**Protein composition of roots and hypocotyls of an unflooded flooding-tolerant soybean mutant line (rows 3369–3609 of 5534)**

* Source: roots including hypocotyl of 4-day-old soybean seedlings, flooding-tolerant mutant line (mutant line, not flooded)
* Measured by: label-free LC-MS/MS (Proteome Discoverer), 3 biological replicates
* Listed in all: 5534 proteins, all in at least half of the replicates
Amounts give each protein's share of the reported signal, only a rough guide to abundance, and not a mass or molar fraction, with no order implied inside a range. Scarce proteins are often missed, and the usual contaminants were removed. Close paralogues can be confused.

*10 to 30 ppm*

| gene name | accession | name |
| --- | --- | --- |
| C6SXA8 | C6SXA8 | DUF538 family protein |
| C6SY33 | C6SY33 | Single-stranded DNA-binding protein |
| C6SY52 | C6SY52 | Ribosomal protein S7 |
| C6SY82 | C6SY82 | Eukaryotic translation initiation factor 5A |
| C6T186 | C6T186 | 50S ribosomal protein L9, chloroplastic |
| C6T7G6 | C6T7G6 | Xyloglucan endotransglucosylase/hydrolase |
| C6T8K8 | C6T8K8 | S5A_REDUCTASE domain-containing protein |
| C6T9S8 | C6T9S8 | RRM domain-containing protein |
| C6TB61 | C6TB61 | Uncharacterized protein |
| C6TDH2 | C6TDH2 | Protein kinase domain-containing protein |
| C6TFM6 | C6TFM6 | Peptidyl-prolyl cis-trans isomerase |
| C6TGH8 | C6TGH8 | PDZ domain-containing protein |
| C6TI02 | C6TI02 | Serine/threonine-protein phosphatase |
| C6TIV4 | C6TIV4 | BRCA1-A complex subunit BRE |
| CG-1 | P11827 | Beta-conglycinin alpha' subunit |
| GLYMA_01G000900 | I1J495 | DUF7906 domain-containing protein |
| GLYMA_01G067900 | I1J673 | WD_REPEATS_REGION domain-containing protein |
| GLYMA_01G187700 | I1J983 | Caffeoyl-CoA O-methyltransferase |
| GLYMA_01G204300 | I1J9Q2 | Peptidylprolyl isomerase |
| GLYMA_01G241000 | A0A0R4J2L4 | Cysteine-rich receptor-like protein kinase |
| GLYMA_03G029400 | A0A0R0KE56 | Pectinesterase |
| GLYMA_03G080200 | K7KDF4 | Uncharacterized protein |
| GLYMA_04G012400 | I1JSN6 | Usp domain-containing protein |
| GLYMA_04G023100 | A0A0R0K2N8 | FYVE-type domain-containing protein |
| GLYMA_04G084300 | A0A368ULH4 | MHD1 domain-containing protein |
| GLYMA_04G221400 | A0A0R0KHW0 | 40S ribosomal protein S26 |
| GLYMA_05G003500 | K7KNP4 | BIG2 domain-containing protein |
| GLYMA_05G022200 | A0A0R0K0U9 | Chaperone protein ClpB1 |
| GLYMA_05G025400 | A0A0R0JQ57 | Fucosyltransferase |
| GLYMA_05G163400 | A0A0R4J3B7 | Lipase_GDSL domain-containing protein |
| GLYMA_06G018800 | I1K7E3 | WD_REPEATS_REGION domain-containing protein |
| GLYMA_07G150300 | I1KKF0 | SGNH_hydro domain-containing protein |
| GLYMA_07G219300 | I1KM64 | Phytanoyl-CoA dioxygenase |
| GLYMA_07G244600 | I1KMW1 | Gamma-glutamylcyclotransferase AIG2-like domain-containing protein |
| GLYMA_08G296800 | A0A0R0IUQ7 | 1,4-alpha-D-glucan glucanohydrolase |
| GLYMA_08G338200 | A0A0R0IWR1 | Glycosyltransferase |
| GLYMA_08G343900 | A0A0R0J324 | Uncharacterized protein |
| GLYMA_09G080100 | A0A0R0IBM9 | CMP/dCMP-type deaminase domain-containing protein |
| GLYMA_10G017500 | A0A0R0HZ32 | DUF538 domain-containing protein |
| GLYMA_10G178900 | K7LK37 | Pyruvate kinase |
| GLYMA_10G193500 | I1LCI3 | Superoxide dismutase |
| GLYMA_10G242600 | I1LDY8 | Sulfate adenylyltransferase |
| GLYMA_10G244100 | I1LE06 | 1,2-dihydroxy-3-keto-5-methylthiopentene dioxygenase |
| GLYMA_12G019900 | A0A0R0HDJ8 | Epimerase domain-containing protein |
| GLYMA_12G091700 | I1LRI7 | Nicalin |
| GLYMA_12G226100 | A0A0R0H9F2 | Protein-serine/threonine phosphatase |
| GLYMA_13G048000 | A0A0R0GIK3 | GMC_OxRdtase_N domain-containing protein |
| GLYMA_13G048500 | A0A0R0GIC4 | Fe2OG dioxygenase domain-containing protein |
| GLYMA_13G062700 | K7LXH7 | Starch synthase, chloroplastic/amyloplastic |
| GLYMA_13G115500 | K7LZ50 | Lysine ketoglutarate reductase |
| GLYMA_13G212700 | I1M192 | Procollagen-proline 4-dioxygenase |
| GLYMA_13G357200 | A0A0R0GYV0 | 30S ribosomal protein S17, chloroplastic |
| GLYMA_14G033400 | A0A368UHY7 | RNA helicase |
| GLYMA_15G073200 | I1MEH8 | Stress-related protein |
| GLYMA_16G077500 | A0A368UGW6 | Golgin-84 |
| GLYMA_16G101200 | I1MMM3 | GRAM domain-containing protein |
| GLYMA_16G153900 | I1MNV0 | Superoxide dismutase |
| GLYMA_19G050300 | K7MWN2 | MFS domain-containing protein |
| GLYMA_19G145500 | A0A368UIN7 | TBCC domain-containing protein 1 |
| GLYMA_19G182300 | I1NA96 | Phenylalanine ammonia-lyase |
| GLYMA_20G015400 | A0A0R0E5C1 | Carboxypeptidase |
| GLYMA_20G095000 | A0A0R0EL27 | Phosphoacetylglucosamine mutase |
| GLYMA_20G198900 | I1NHY2 | RRM domain-containing protein |
| GLYMA_U042000 | I1LJZ4 | PUM-HD domain-containing protein |
| GSTF7 | I1L7W8 | Glutathione transferase |
| GSTU3 | Q9FQF3 | Glutathione S-transferase GST 5 |
| HIR4 | C6TN05 | Hypersensitive induced reaction protein 4 |
| LOC100037452 | I1N5N0 | Pyruvate kinase |
| LOC100305630 | C6SVZ1 | Uncharacterized protein |
| LOC100305723 | C6SWD4 | Complex I-B22 |
| LOC100306656 | C6T0C1 | Bet_v_1 domain-containing protein |
| LOC100499885 | C6SXT9 | Ubiquitin-like domain-containing protein |
| LOC100499924 | C6SY80 | Cell number regulator 6 |
| LOC100500537 | C6T218 | Cytochrome b5 heme-binding domain-containing protein |
| LOC100500632 | A0A0R0I5N9 | 1,2-dihydroxy-3-keto-5-methylthiopentene dioxygenase |
| LOC100526946 | I1M4F8 | Uncharacterized protein |
| LOC100526964 | C6T2W2 | zf-Tim10_DDP domain-containing protein |
| LOC100527407 | C6T487 | DUF1068 domain-containing protein |
| LOC100527501 | C6T4I7 | Ribosomal protein L19 |
| LOC100775240 | I1N3E1 | Ethanolamine-phosphate cytidylyltransferase |
| LOC100775953 | K7LKF5 | Acyl-CoA-binding domain-containing protein |
| LOC100776326 | A0A0R0L6C9 | GB1/RHD3-type G domain-containing protein |
| LOC100776553 | K7LVU7 | Ubiquitin carboxyl-terminal hydrolase |
| LOC100776622 | I1KY45 | Glutamyl-tRNA(Gln) amidotransferase subunit A, chloroplastic/mitochondrial |
| LOC100776945 | A0A0R0JNC7 | Mannan endo-1,4-beta-mannosidase |
| LOC100777258 | K7N2B4 | MHD domain-containing protein |
| LOC100777345 | I1KYQ5 | Glycosyltransferase |
| LOC100777904 | I1JJM2 | Uridine kinase |
| LOC100778145 | G0T431 | Glycerophosphodiester phosphodiesterase |
| LOC100778542 | I1LZU4 | CYTH domain-containing protein |
| LOC100778595 | I1JAG0 | RRM domain-containing protein |
| LOC100779224 | K7LXR3 | Endo-1,3(4)-beta-glucanase |
| LOC100779254 | I1KI20 | SufE domain-containing protein |
| LOC100779517 | I1JB78 | CCR4-NOT transcription complex subunit 11 |
| LOC100779975 | K7M8A3 | ABC transporter B family member 25, mitochondrial |
| LOC100780190 | I1J7R6 | FACT complex subunit SSRP1 |
| LOC100780417 | C6TBQ2 | Complex III subunit 9 |
| LOC100780431 | I1N8I3 | FSH1 domain-containing protein |
| LOC100780552 | I1J667 | Glycosyltransferase |
| LOC100780886 | C6TAW8 | Uncharacterized protein |
| LOC100781587 | I1M6K2 | C2 domain-containing protein |
| LOC100781590 | C6TEN9 | Amidohydro-rel domain-containing protein |
| LOC100781636 | I1MSR1 | MHD domain-containing protein |
| LOC100782004 | I1MRP6 | dihydrolipoyl dehydrogenase |
| LOC100782581 | I1JQ35 | SRP54 domain-containing protein |
| LOC100782830 | I1M4U9 | NAD(P)-bd_dom domain-containing protein |
| LOC100783125 | I1LJ94 | V-type proton ATPase subunit a |
| LOC100783252 | I1MRI5 | Isoleucyl-tRNA synthetase |
| LOC100783509 | K7KI34 | Calcium-transporting ATPase |
| LOC100783612 | A0A0R0ID57 | 4-hydroxy-4-methyl-2-oxoglutarate aldolase |
| LOC100784560 | I1JVJ8 | Tim44 domain-containing protein |
| LOC100784817 | A0A0R4J3K7 | Epimerase domain-containing protein |
| LOC100785209 | I1L6S3 | Uncharacterized protein |
| LOC100785256 | I1JS10 | Fiber protein Fb11 |
| LOC100786439 | A0A0R0L273 | Uncharacterized protein |
| LOC100786786 | A0A0R0ICF9 | Pectinesterase |
| LOC100787264 | K7M2D8 | Trafficking protein particle complex II-specific subunit 130 homolog |
| LOC100787497 | I1J8Q7 | FG-GAP repeat-containing protein |
| LOC100788347 | I1KL32 | N-acetyl-glutamate semialdehyde dehydrogenase |
| LOC100788490 | I1K6G0 | PLAC8 family protein |
| LOC100789254 | I1MQP2 | Mannan endo-1,4-beta-mannosidase |
| LOC100789402 | A0A0R4J3N6 | caffeate O-methyltransferase |
| LOC100789641 | I1JDS1 | PsbP domain-containing protein |
| LOC100789914 | K7KWZ7 | PPM-type phosphatase domain-containing protein |
| LOC100790680 | K7K2V9 | MI domain-containing protein |
| LOC100790864 | A0A0R0I796 | Nudix hydrolase domain-containing protein |
| LOC100791104 | I1LH06 | SUF system FeS cluster assembly SufBD core domain-containing protein |
| LOC100791220 | I1MX00 | Protein kinase domain-containing protein |
| LOC100791365 | A0A0R4J3Q3 | ABC transporter domain-containing protein |
| LOC100791830 | I1LPC3 | Isoleucyl-tRNA synthetase |
| LOC100792095 | I1KZW3 | Uncharacterized protein |
| LOC100792131 | I1JRM3 | TGc domain-containing protein |
| LOC100792226 | A0A0R0J299 | Protein TRIGALACTOSYLDIACYLGLYCEROL 4, chloroplastic |
| LOC100792693 | C6TEX7 | Protein LIKE COV 2 |
| LOC100792809 | I1JDT3 | Small nuclear ribonucleoprotein Sm D1 |
| LOC100792884 | I1NIJ6 | Protein kinase domain-containing protein |
| LOC100793021 | I1N8M8 | Amylomaltase |
| LOC100793238 | I1JZM5 | xyloglucan 6-xylosyltransferase |
| LOC100793361 | I1L7W1 | ABC-type xenobiotic transporter |
| LOC100793362 | I1JRK7 | Benzyl alcohol O-benzoyltransferase |
| LOC100793630 | C6TMK2 | 2,4-dienoyl-CoA reductase [(3E)-enoyl-CoA-producing] |
| LOC100794152 | C6SXX2 | Ubiquitin-like domain-containing protein |
| LOC100794517 | I1KUF4 | Phosphatidylserine decarboxylase proenzyme 2 |
| LOC100794639 | I1LX03 | Transmembrane protein 33 homolog |
| LOC100794662 | I1KH84 | PHD-type domain-containing protein |
| LOC100794892 | I1L146 | MOSC domain-containing protein |
| LOC100795240 | I1J971 | RRM domain-containing protein |
| LOC100795617 | A0A0R0L0Q0 | Transmembrane protein 214-A |
| LOC100795691 | I1K3K8 | Mannosyl-oligosaccharide glucosidase |
| LOC100796365 | I1LJW4 | Uncharacterized protein |
| LOC100796487 | K7K8E5 | WPP domain-containing protein |
| LOC100796499 | K7MQM3 | C2 domain-containing protein |
| LOC100796606 | I1KIA1 | Post-GPI attachment to proteins factor 3 |
| LOC100796732 | I1NEU8 | Aminotran_5 domain-containing protein |
| LOC100797023 | C6TGN8 | PfkB domain-containing protein |
| LOC100797325 | I1MCM4 | RanBD1 domain-containing protein |
| LOC100797326 | C6T8I5 | TauD domain-containing protein |
| LOC100797752 | K7LLW8 | Uncharacterized protein |
| LOC100798550 | C6SX18 | Uncharacterized protein |
| LOC100798676 | A0A0R4J338 | NADPH--cytochrome P450 reductase |
| LOC100799161 | C6THR3 | DUF862 domain-containing protein |
| LOC100799691 | I1L7Z5 | Peroxidase |
| LOC100800084 | I1JUR5 | S5 DRBM domain-containing protein |
| LOC100800173 | K7K5E4 | K Homology domain-containing protein |
| LOC100800639 | I1K0A3 | Component of oligomeric Golgi complex 2 |
| LOC100801190 | K7LZS3 | Ethylene-insensitive protein 2 |
| LOC100801236 | I1MPT8 | Large ribosomal subunit protein uL6c |
| LOC100801361 | I1K4M0 | Aminotran_1_2 domain-containing protein |
| LOC100801377 | I1LYS8 | TOG domain-containing protein |
| LOC100801506 | I1LMA4 | Nicastrin |
| LOC100801598 | A0A0R0GA69 | Aspartic proteinase |
| LOC100802026 | I1L8N6 | Protein GPR107 |
| LOC100802369 | I1N4I3 | Complex 1 LYR protein domain-containing protein |
| LOC100802590 | I1LV52 | MORF/ORRM1/DAG-like MORF domain-containing protein |
| LOC100802836 | I1MFK5 | Malonyl-CoA decarboxylase C-terminal domain-containing protein |
| LOC100803114 | I1LU76 | Peroxidase |
| LOC100803388 | I1L524 | ESCRT-II complex subunit VPS25 |
| LOC100803404 | C6T9G3 | Peptidyl-prolyl cis-trans isomerase |
| LOC100803830 | K7N361 | Lipase |
| LOC100804064 | I1KPU2 | Asparagine--tRNA ligase |
| LOC100804284 | I1MVZ2 | WD_REPEATS_REGION domain-containing protein |
| LOC100804563 | I1KCF1 | TPT domain-containing protein |
| LOC100805094 | I1M311 | Mannosyltransferase |
| LOC100805734 | C6T770 | RING-type domain-containing protein |
| LOC100806128 | I1JUQ6 | tRNA (guanine-N(7)-)-methyltransferase |
| LOC100806422 | I1L6Z9 | EGF_CA domain-containing protein |
| LOC100806471 | I1LL24 | RuBisCO large subunit-binding protein subunit alpha, chloroplastic |
| LOC100806525 | A0A0R4J3J0 | caffeate O-methyltransferase |
| LOC100806533 | A0A0R0G9J8 | Mannosyl-glycoprotein endo-beta-N-acetylglucosaminidase |
| LOC100806915 | K7MH27 | DUF1640 domain-containing protein |
| LOC100807012 | K7KKK3 | Heparanase-like protein 1 |
| LOC100807558 | I1LNZ9 | Glycerol-3-phosphate dehydrogenase |
| LOC100807820 | K7ML47 | Phytocyanin domain-containing protein |
| LOC100808189 | I1JHE9 | Clathrin heavy chain |
| LOC100808591 | I1JMZ6 | Transcription elongation factor spt6 |
| LOC100808650 | K7KSB5 | Alkaline/neutral invertase |
| LOC100808669 | I1KMS7 | SMK-1 domain-containing protein |
| LOC100808986 | I1K395 | TPR_REGION domain-containing protein |
| LOC100809144 | A0A0R0HTR5 | Pro-apoptotic serine protease NMA111 |
| LOC100809447 | I1JEH5 | RRM domain-containing protein |
| LOC100809629 | I1JCR1 | U2A'/phosphoprotein 32 family A C-terminal domain-containing protein |
| LOC100809649 | A0A0R0EXE0 | Calcineurin B-like protein |
| LOC100809739 | I1MB11 | TPR_REGION domain-containing protein |
| LOC100809832 | A0A0R0ERF2 | NAD(P)-bd_dom domain-containing protein |
| LOC100810545 | I1JNF0 | DNA helicase |
| LOC100810791 | K7L2H2 | NPH3 domain-containing protein |
| LOC100810985 | A0A0R0J8F6 | Beta-glucosidase |
| LOC100812356 | I1JU24 | AB hydrolase-1 domain-containing protein |
| LOC100812819 | I1J4P0 | TFIIS N-terminal domain-containing protein |
| LOC100813061 | I1JU53 | Cytochrome b5 heme-binding domain-containing protein |
| LOC100813136 | I1M9G4 | Hydroxyproline O-arabinosyltransferase-like domain-containing protein |
| LOC100813324 | I1KGM8 | Malonate--CoA ligase |
| LOC100813389 | I1JJW7 | SEC7 domain-containing protein |
| LOC100813552 | I1JBJ2 | Fumarate hydratase |
| LOC100813792 | I1NBW2 | Serine/threonine-protein phosphatase |
| LOC100814116 | I1LEH0 | Thioredoxin domain-containing protein |
| LOC100814594 | A0A0R0LKB6 | VWFA domain-containing protein |
| LOC100815281 | I1KPP8 | RPN13_C domain-containing protein |
| LOC100815393 | I1JYT2 | Matrin-type domain-containing protein |
| LOC100816222 | K7K6S5 | AB hydrolase-1 domain-containing protein |
| LOC100816981 | A0A0R4J4A1 | Fe2OG dioxygenase domain-containing protein |
| LOC100817021 | A0A0R0H5A1 | Spermidine sinapoyl-CoA acyltransferase |
| LOC100817028 | A0A0R0JKU3 | ATP synthase subunit b', chloroplastic |
| LOC100817378 | I1M3P0 | Uncharacterized protein |
| LOC100817430 | A0A0R0IIS3 | Cas1_AcylT domain-containing protein |
| LOC100818625 | I1K8L2 | Rieske domain-containing protein |
| LOC100818900 | I1MYV1 | C2 domain-containing protein |
| LOC100819714 | I1M923 | Glycine cleavage system P protein |
| LOC100819916 | I1J8U0 | RCC1-like domain-containing protein |
| LOC100820337 | A0A0R0I7G4 | CobW C-terminal domain-containing protein |
| LOC102661936 | K7KPK3 | Dentin sialophosphoprotein-like |
| LOC102669541 | K7L0I1 | Arf-GAP domain-containing protein |
| LOC547737 | Q6T300 | Cyclin-dependent kinases regulatory subunit |
| LOC732580 | Q2V732 | VHS and GAT domain protein |
| MAPKK2 | Q5JCL0 | Mitogen-activated protein kinase kinase MAPKK2 |
| NF-YC07 | K7LJM0 | CBFD_NFYB_HMF domain-containing protein |
| SERK1 | C6ZGA8 | Non-specific serine/threonine protein kinase |
| SGST12 | A0A120JX01 | Glutathione S-transferase |
| SLE2 | I1JLC8 | Protein SLE2 |
| TIC214 | Q2PMP0 | Protein TIC 214 |
| ycf2-A | Q2PMM5 | Protein Ycf2 |